PI 36:0

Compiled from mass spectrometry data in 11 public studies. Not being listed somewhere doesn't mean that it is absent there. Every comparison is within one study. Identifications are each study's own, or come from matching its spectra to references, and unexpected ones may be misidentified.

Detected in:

• blood plasma (Homo sapiens) — 2 studies
• testis (Mus musculus) — 2 studies
• A549-ACE2 cells (Homo sapiens) — 1 study
• RAW264.7 cells (Mus musculus) — 1 study
• blood serum (Mus musculus) — 1 study
• brain (Mus musculus) — 1 study
• colon (Mus musculus) — 1 study
• heart (Mus musculus) — 1 study
• kidney (Mus musculus) — 1 study
• liver (Mus musculus) — 1 study
• lung (Mus musculus) — 1 study
• pancreas (Mus musculus) — 1 study
• skeletal muscle (Mus musculus) — 1 study
• small intestine (Mus musculus) — 1 study
• spleen (Mus musculus) — 1 study
• stomach (Mus musculus) — 1 study
• white adipose tissue (Mus musculus) — 1 study
• macrophages (Mus musculus) — 1 study
• Neuro2A cells (Mus musculus) — 1 study

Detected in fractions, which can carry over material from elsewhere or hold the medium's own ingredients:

• corpus luteum, lipid droplets (Bos taurus) — 1 study
• RAW264.7 cells, dense microsomes (Mus musculus) — 1 study
• RAW264.7 cells, mitochondria (Mus musculus) — 1 study
• RAW264.7 cells, nucleus (Mus musculus) — 1 study
• RAW264.7 cells, plasma membrane (Mus musculus) — 1 study

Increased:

• high cholesterol/high fat diet vs normal diet, both wild type [thioglycollate-elicited peritoneal macrophages of male mice]: 1.5× (n=9)

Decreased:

• Fads2 knockout vs wild type [testis of 8-10 week old male C57BL/6J mice]: 2.2× (n=3)